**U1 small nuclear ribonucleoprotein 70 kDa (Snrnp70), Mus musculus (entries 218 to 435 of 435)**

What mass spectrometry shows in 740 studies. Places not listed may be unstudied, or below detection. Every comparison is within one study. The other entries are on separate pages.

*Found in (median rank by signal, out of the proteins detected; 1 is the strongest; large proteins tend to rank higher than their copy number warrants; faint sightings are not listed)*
  calvaria  rank 1200 of 4600 (1 study)
  thoracic aorta  rank 1600 of 7900 (1 study)
  B16 cells  rank 1300 of 5600 (1 study)
  prefrontal cortex  rank 1300 of 5600 (4 studies, 1100 to 2100)
  spleen T cells  rank 1000 of 3300 (1 study)
  circle of Willis  rank 1100 of 4000 (1 study)
  kidney  rank 1300 of 5200 (24 studies, middle half 980 to 1600)
  CT26 cells  rank 850 of 2100 (1 study)
  calvarial osteoblasts  rank 1300 of 4800 (1 study)
  blood myeloid cells  rank 1400 of 6000 (1 study)
  kidney (Mus musculus with Mouse kidney parvovirus)  rank 860 of 2100 (1 study)
  back skin  rank 1100 of 3600 (1 study)
  LLC cells  rank 1400 of 5500 (1 study)
  forepaw  rank 1100 of 3500 (1 study)
  submandibular gland  rank 1200 of 3900 (1 study)
  cerebellum  rank 1300 of 4500 (10 studies, middle half 840 to 1500)
  brain  rank 1400 of 5200 (40 studies, middle half 840 to 1700)
  kidney tubules  rank 1500 of 6100 (2 studies, 1000 to 2000)
  colon  rank 1200 of 3700 (10 studies, middle half 1100 to 1500)
  sciatic nerve  rank 1500 of 5500 (6 studies, 1100 to 2100)
  skeletal muscle endothelial cells  rank 560 of 810 (1 study)
  trachea  rank 710 of 1300 (1 study)
  liver  rank 1400 of 4800 (83 studies, middle half 1100 to 1700)
  liver endothelial cells  rank 1300 of 4100 (1 study)
  pancreas  rank 1700 of 7400 (2 studies, 1500 to 2000)
  olfactory bulb  rank 1500 of 5200 (2 studies, 1400 to 1600)
  oocytes  rank 1100 of 2800 (4 studies, 740 to 2100)
  kidney glomerulus  rank 1900 of 8800 (1 study)
  colonic mucus  rank 800 of 1500 (1 study)
  subcutaneous white adipose tissue  rank 1600 of 6100 (3 studies, 810 to 2100)
  lung endothelial cells  rank 630 of 900 (1 study)
  C2C12 myotubes  rank 1300 of 3700 (4 studies, 660 to 1800)
  hypothalamus  rank 1700 of 6300 (5 studies, 1400 to 3100)
  lymph node fibroblastic reticular cells  rank 1100 of 2800 (1 study)
  skin  rank 1100 of 2600 (4 studies, 640 to 1400)
  pericytes  rank 1500 of 5000 (1 study)
  embryo  rank 1600 of 5400 (2 studies, 630 to 2600)
  cortical projection neurons  rank 830 of 1400 (1 study)
  reticulocytes  rank 1100 of 2500 (1 study)
  monocytic MDSCs  rank 980 of 1900 (1 study)
  striatum  rank 1700 of 5700 (7 studies, 480 to 2600)
  prostate  rank 1300 of 3100 (2 studies, 1200 to 1300)
  muscle  rank 1400 of 3500 (2 studies, 1200 to 1500)
  cultured hippocampal neurons  rank 1500 of 4400 (1 study)
  soleus muscle  rank 1600 of 4800 (5 studies, 1300 to 3100)
  C2C12 myoblasts  rank 960 of 1700 (1 study)
  bone marrow-derived macrophages (Mus musculus with Mycobacterium avium)  rank 1100 of 2100 (1 study)
  retinal progenitor cells  rank 1600 of 4700 (1 study)
  frontal cortex  rank 1700 of 5400 (2 studies, 1500 to 1900)
  colon secretory progenitor cells  rank 790 of 1100 (1 study)
  cerebral cortex  rank 1600 of 4800 (14 studies, middle half 1300 to 2200)
  spinal cord  rank 1400 of 3300 (3 studies, 1300 to 2000)
  Hoxb8-derived neutrophils  rank 1500 of 3900 (1 study)
  TtT/GF cells  rank 1100 of 2000 (1 study)
  aorta  rank 1700 of 4400 (3 studies, 1200 to 1900)
  alveolar macrophages  rank 1600 of 4000 (1 study)
  hippocampus  rank 1700 of 4400 (34 studies, middle half 1200 to 2000)
  mixed forebrain culture  rank 1500 of 3300 (1 study)
  oocytes and preimplantation embryos  rank 1300 of 2600 (1 study)
  heart left ventricle  rank 1800 of 4600 (4 studies, 900 to 2100)
  nucleus accumbens  rank 1600 of 3600 (2 studies, 1200 to 2000)
  renal proximal tubule cells  rank 1200 of 2000 (1 study)
  left ventricle  rank 1900 of 4900 (4 studies, 1700 to 2300)
  right ventricle  rank 1900 of 4900 (3 studies, 1700 to 2200)
  synovial fluid  rank 1200 of 2000 (1 study)
  cardiomyocytes  rank 2100 of 5800 (2 studies, 1800 to 2400)
  brainstem  rank 1900 of 5000 (2 studies, 1200 to 2700)
  heart  rank 1800 of 4300 (24 studies, middle half 1200 to 2200)
  podocytes  rank 2100 of 5500 (2 studies, 710 to 3400)
  brown adipose tissue  rank 1900 of 4700 (7 studies, 1600 to 2100)
  right atrium  rank 2100 of 5500 (2 studies, 2100 to 2200)
  cortico-hippocampal neurons  rank 1800 of 3800 (1 study)
  adipose tissue  rank 2400 of 6500 (1 study)
  gastric epithelial cells  rank 2000 of 4400 (1 study)
  skeletal muscle  rank 1800 of 3800 (7 studies, 900 to 2600)
  3T3-L1 adipocytes  rank 1400 of 2200 (1 study)
  cecal submucosal edema  rank 1400 of 2100 (1 study)
  colon (Mus musculus with Citrobacter rodentium)  rank 2100 of 4700 (1 study)
  motor cortex  rank 1400 of 2100 (1 study)
  left atrium  rank 2300 of 5300 (2 studies, 2200 to 2300)
  corpus callosum  rank 2200 of 5100 (2 studies, 2100 to 2400)
  cortex  rank 1900 of 3400 (2 studies, 1600 to 2100)
  GT1-7 cells  rank 2000 of 3700 (1 study)
  cerebral microvessels  rank 1600 of 2300 (1 study)
  superior mesenteric artery  rank 1700 of 2400 (1 study)
  MII oocytes  rank 2500 of 5200 (2 studies, 2000 to 3000)
  late 2-cell embryo  rank 2600 of 5200 (2 studies, 2100 to 3100)
  late 1-cell embryo  rank 2600 of 5200 (2 studies, 2100 to 3100)
  ventral tegmental area  rank 2100 of 3200 (1 study)
  gastrocnemius muscle  rank 2100 of 3400 (2 studies, 1800 to 2500)
  quadriceps muscle  rank 2800 of 4700 (2 studies, 1800 to 3700)
  mini-oocytes  rank 3600 of 6000 (1 study)

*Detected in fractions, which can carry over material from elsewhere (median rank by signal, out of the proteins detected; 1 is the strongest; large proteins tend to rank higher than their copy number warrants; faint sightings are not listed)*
  liver, pericentric heterochromatin  rank 25 of 2100 (1 study)
  liver, nucleus  rank 36 of 2800 (1 study)
  brain, nucleus  rank 42 of 3100 (1 study)
  brain, pericentric heterochromatin  rank 53 of 2800 (1 study)
  embryonic fibroblasts, chromatin gradient fraction 4  rank 76 of 1900 (1 study)
  embryonic stem cells, nuclear extract  rank 100 of 3200 (2 studies, 94 to 110)
  embryonic fibroblasts, chromatin gradient fraction 3  rank 75 of 990 (1 study)
  pachytene/diplotene/diakinesis spermatocytes, chromatin  rank 110 of 2000 (1 study)
  embryonic stem cells, nucleus  rank 160 of 4200 (3 studies, 140 to 230)
  hepatic stellate cells, membranes  rank 160 of 3900 (1 study)
  embryonic stem cells, chromatin  rank 160 of 3400 (6 studies, 52 to 340)
  small intestinal epithelial cells, membranes  rank 230 of 6400 (1 study)
  leptotene/zygotene spermatocytes, chromatin  rank 120 of 1700 (1 study)
  C2C12 cells, nucleus  rank 250 of 5800 (1 study)
  early differentiated embryonic stem cells, chromatin  rank 240 of 4200 (1 study)
  stem cells, chromatin  rank 240 of 4300 (1 study)
  brain microvessels, microvascular fragments  rank 360 of 9100 (1 study)
  pluripotent stem cells, chromatin  rank 300 of 5600 (1 study)
  forebrain excitatory neurons, nucleus  rank 200 of 2100 (1 study)
  epiblast stem cells, chromatin  rank 270 of 4000 (1 study)
  mesothelial cells, membranes  rank 350 of 6000 (1 study)
  gonadal white adipocytes, culture medium  rank 430 of 6900 (1 study)
  bone marrow, cytoplasm  rank 450 of 7300 (1 study)
  retina outer nuclear layer, outer nuclear layer  rank 320 of 3200 (1 study)
  brain, RNA-bound proteins (XRNAX)  rank 150 of 670 (1 study)
  embryonic fibroblasts, chromatin gradient fraction 2  rank 260 of 1900 (1 study)
  MIN6 cells, extracellular vesicles  rank 190 of 1100 (1 study)
  SCLC cells, extracellular vesicles  rank 290 of 2300 (1 study)
  iKras PDAC cells, RNA-bound proteins (OOPS interface)  rank 280 of 2200 (1 study)
  RAW264.7 osteoclast-like cells, extracellular vesicles  rank 150 of 610 (1 study)
  small intestinal epithelial cells, cytosol  rank 430 of 4900 (1 study)
  kidney, nuclear extract  rank 530 of 7200 (1 study)
  retina, membranes  rank 420 of 4200 (1 study)
  hepatic stellate cells, cytosol  rank 380 of 3100 (1 study)
  bone marrow neutrophils, neutrophil extracellular traps  rank 480 of 4600 (1 study)
  Engelbreth-Holm-Swarm sarcoma, extracellular matrix  rank 300 of 1600 (1 study)
  liver, nuclear extract  rank 630 of 6500 (1 study)
  RAW264.7 cells, exosomes  rank 220 of 790 (1 study)
  bone marrow, membranes  rank 740 of 8500 (1 study)
  testis, 80S ribosomes  rank 300 of 1300 (1 study)
  bone marrow neutrophils, neutrophil extracellular traps (Mus musculus with SFTS virus)  rank 590 of 4200 (1 study)
  J774 macrophages, light membranes  rank 520 of 3100 (1 study)
  T-cell blasts, exosomes  rank 580 of 3100 (1 study)
  mesothelial cells, cytosol  rank 720 of 4200 (1 study)
  cytotoxic T cells, extracellular vesicles  rank 440 of 1500 (1 study)
  macrophages, ribosomes  rank 430 of 1400 (1 study)
  embryonic stem cells, cytosol  rank 660 of 3300 (1 study)
  liver, post-nuclear supernatant  rank 740 of 3800 (1 study)
  MH-S cells, extracellular vesicles  rank 810 of 4300 (1 study)
  embryonic stem cells, mitotic chromosomes  rank 710 of 3100 (1 study)
  cortical neuron soma, soma  rank 1000 of 5800 (1 study)
  lung, nuclear extract  rank 1200 of 7400 (1 study)
  pancreas, soluble fraction  rank 860 of 4000 (1 study)
  primary hepatocytes, culture medium  rank 750 of 2900 (1 study)
  cancer-associated fibroblasts, culture medium  rank 870 of 3400 (1 study)
  C2C12 cells, cytoplasm  rank 1300 of 6900 (1 study)
  dermal microvascular endothelial cells, extracellular vesicles  rank 940 of 3300 (1 study)

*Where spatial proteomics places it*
  nucleus, non-chromatin  E14TG2a cells
  nucleus  liver

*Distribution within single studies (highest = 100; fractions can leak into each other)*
  kidney 100, liver 60, brain 50
  blastocyst 100, morula 51, 8-cell embryo 39, MII oocytes 26, down to late 1-cell embryo 22
  microglia 100, cultured microglia 21, BV-2 cells 19
  small intestine 100, large intestine 94, liver 91, bone marrow 86, down to skeletal muscle 32
  paw skin 100, dorsal root ganglion 83, sciatic nerve 47, dorsal spinal cord 41
  fractions of neural stem cells: nucleus 100, cytosol 33, whole 29
  retina 100, cone photoreceptors 32, rod photoreceptors 31
  fractions of 4T1 cells: large extracellular vesicles 100, 2800 g pellet 84, small extracellular vesicles 74, blebbisomes 15, down to motile vesicles 4

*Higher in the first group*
  mouse oocytes and preimplantation embryos | 8-cell embryo vs 4-cell embryo | 1.7-fold (n=3)
  secreted proteins in concentrated culture supernatant of mouse 9091 pancreatic cancer cells | trametinib plus nintedanib (7 days) vs untreated | 1.7-fold (n=3)
  blastocysts from C57BL/6J female x PWK/PhJ male mice, cultured in vitro from 8-cell embryos vs full-grown oocytes of C57BL/6J female mice | blastocyst vs full-grown oocyte | 23-fold (n=2)
  cultured mouse cells with mutant ZNG1 vs cultured mouse cells with wild-type ZNG1 | ZNG1 mutant vs wild type, both with Beng50 | 1.5-fold (n=4)
  epididymal visceral white adipose tissue of mice | 8 weeks high-fat diet vs 8 weeks regular chow | 2.4-fold (n=5)
  epididymal visceral white adipose tissue of mice | 4 weeks high-fat diet then 4 weeks chow vs 8 weeks regular chow | 1.7-fold (n=5)
  heart tissue of mice | heterozygous Chchd10 mutant knock-in vs wild type | 1.4-fold (n=4)
  kidney of adult mice | unilateral ureteral obstruction vs sham operation | 3.1-fold (n=5)
  lung tissue of mice | bleomycin vs saline, in Vcan heterozygous mice | 1.7-fold (n=3)
  cultured primary mouse mast cells | IgE and IL-4 vs untreated | 1.5-fold (n=4)
  cultured primary mouse mast cells | IL-4 and IL-33 vs untreated | 1.7-fold (n=4)
  cultured primary mouse mast cells | IgE, IL-4 and IL-33 vs untreated | 1.5-fold (n=4)
  oocyte-like cells (mini-oocytes) induced in culture from mouse embryonic stem cells vs fully grown oocytes collected from ovaries of mice | 4F mini-oocytes (day 21) vs in vivo fully grown oocytes | 2.2-fold (n=3)
  oocyte-like cells (mini-oocytes) induced in culture from mouse embryonic stem cells vs fully grown oocytes collected from ovaries of mice | 8F mini-oocytes (day 21) vs in vivo fully grown oocytes | 1.9-fold (n=3)
  sorted blood reticulocytes of mice | Maea conditional knockout (Vav1-Cre) vs wild type | 1.4-fold (n=2)

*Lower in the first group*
  conditioned medium of lethally irradiated mouse 3T3-J2 fibroblast feeder cells | low-quality vs standard-quality feeder layer, medium at 16 h | 2.8-fold (n=3)
  cytoplasmic fraction of bone marrow cells from INR leukemic mice co-cultured with bone marrow endothelial cells | Compound 27 Elovl1 inhibitor (5 days) vs vehicle | 1.5-fold (n=3)
  membrane fraction of bone marrow cells from INR leukemic mice co-cultured with bone marrow endothelial cells | Compound 27 Elovl1 inhibitor (7 days) vs vehicle | 1.7-fold (n=3)
  brain of C57BL/6J mice | 4 weeks vs 1 week of age | 1.5-fold (n=9)
  hippocampus of 10-week-old male mice | CMTR1 conditional knockout (Emx1-Cre) vs wild type | 1.3-fold (n=4)
  neutrophils differentiated from mouse Hoxb8 cells for 4 days vs mouse Hoxb8 cell-derived progenitors, before differentiation | day 4 neutrophils vs day 0 progenitors, control cells | 1.5-fold (n=3)
  kidney of C57BL/6J mice | 4 weeks vs 1 week of age | 1.8-fold (n=10)
  whole lenses of postnatal day 1 C57BL/6J mice vs whole lenses of embryonic day 15.5 C57BL/6J mice | postnatal day 1 vs embryonic day 15.5, wild type | 1.3-fold (n=3)
  liver of mice | CDAHFD vs regular chow | 1.9-fold (n=6)
  liver of mice | high-fat diet vs normal chow diet | 1.5-fold (n=8)
  matrix vesicles isolated from extracellular matrix of MC3T3-E1 mouse osteoblast cultures | day 21 vs day 7 of osteogenic differentiation | 3-fold (n=3)
  oocytes isolated from mouse ovaries | postnatal day 5 vs day 2 | 1.7-fold (n=6)
  oocytes isolated from mouse ovaries | postnatal day 15 vs day 10 | 3.1-fold (n=6)
  pancreatic islets of female mice | beta-cell Vps41 knockout vs floxed control | 1.6-fold (n=3)
  islets of Langerhans from young adult mice | beta-cell Atg7 knockout vs littermate control | 1.4-fold (n=3)
  primary hepatocytes isolated from liver of adult male C57BL/6NTac mice and 2D-cultured vs liver of adult male C57BL/6NTac mice | 24 h 2D culture of primary hepatocytes vs whole liver | 2-fold (n=8)

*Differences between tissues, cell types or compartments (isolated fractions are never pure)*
  extracellular vesicles from mouse 4T1 breast cancer cells | MoVes vs small EVs | 15-fold lower (n=3)
  extracellular vesicles from mouse 4T1 breast cancer cells | MoVes vs large EVs | 26-fold lower (n=3)
  Mus musculus | brain capillary fraction vs whole brain lysate | 2.5-fold higher (n=4)
  Mus musculus | isolated brain endothelial cells vs full brain tissue | 2-fold higher (n=4)
  Mus musculus | dentate gyrus granule cells vs CA pyramidal cells | 1.8-fold higher (n=2)
  Mus musculus | dorsal spinal cord vs dorsal root ganglia | 1.9-fold lower (n=6)
  fractions of E14 mouse embryonic stem cells | nuclear extract vs cytosolic fraction | 5.5-fold higher (n=2)
  Mus musculus | kidney vs brain | 2-fold higher (n=2)
  Mus musculus nuclear extract | lung vs liver, ZT7 | 2.3-fold lower (n=3)
  mouse neural stem cells | nucleus vs whole cell input | 3.3-fold higher (n=4)
  mouse neural stem cells | nucleus vs cytosol | 2.9-fold higher (n=4)
  Mus musculus | outer nuclear layer vs photoreceptor segments, in control mice | 7.6-fold higher (n=6)
  Mus musculus T-cell blasts | TIS vs parental cell lysate | 2.2-fold lower (n=3)
  Mus musculus T-cell blasts | exosomes vs parental cell lysate | 2-fold higher (n=3)
  Mus musculus | thymus vs spleen | 2.5-fold lower (n=3)

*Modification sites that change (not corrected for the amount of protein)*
  S211 phosphorylation (Q62376): quiescent primary lung fibroblasts from mice, grown to confluence in culture | 32 °C vs 37 °C, both in 350 mOsm/l medium | 1.9-fold lower (n=2)
  S226 phosphorylation (Q62376): mouse 3T3-L1 adipocytes differentiated in culture | chronic insulin vs untreated, both insulin-stimulated | 3.2-fold lower (n=4)
  S226 phosphorylation (Q62376): mouse Ba/F3 pro-B cells expressing JAK2 V617F | MEK inhibitor vs DMSO | 1.5-fold lower (n=4)
  S226 phosphorylation (Q62376): mouse Ba/F3 cells expressing FLT3-ITD with the insertion in the juxtamembrane domain | quizartinib (1.5 h) vs untreated | 2.1-fold lower (n=4)
  S226 phosphorylation (Q62376): mouse NIH3T3 cell clones stably expressing human Erk1 | day 3 vs day 1 after plating, Erk1 R84H | 2.1-fold lower (n=3)
  S419 phosphorylation (Q62376): mouse embryonic stem cells grown in SILAC medium | etoposide (0.5 µM, 4 h) vs untreated | 1.5-fold higher (n=2)
  T84 phosphorylation (Q62376): mouse Ba/F3 pro-B cells expressing JAK2 | JAK2 V617F vs wild-type JAK2, both untreated | 2.3-fold lower (n=4)
  Y126 phosphorylation (Q62376): short-term expanded primary CD4+ T cells from mouse lymph nodes and spleen | TCR stimulation (15 s) vs unstimulated | 1.9-fold lower (n=3)
  Y126 phosphorylation (Q62376): short-term expanded primary CD4+ T cells from mouse lymph nodes and spleen | TCR stimulation (30 s) vs unstimulated | 2.1-fold lower (n=3)
  Y126 phosphorylation (Q62376): short-term expanded primary CD4+ T cells from mouse lymph nodes and spleen | TCR stimulation (120 s) vs unstimulated | 1.9-fold lower (n=3)
  Y126 phosphorylation (Q62376): short-term expanded primary CD4+ T cells from mouse lymph nodes and spleen | TCR stimulation (300 s) vs unstimulated | 1.8-fold lower (n=3)
  Y126 phosphotyrosine (Q62376): mouse NMuMG mammary epithelial cells stably expressing the indicated construct | Fgfr2 lacking exon 18 vs full-length Fgfr2 | 1.7-fold lower (n=3)
  Y146 phosphotyrosine (Q62376): mouse NMuMG mammary epithelial cells stably expressing the indicated construct | Fgfr2 lacking exon 18 vs full-length Fgfr2 | 3.8-fold lower (n=3)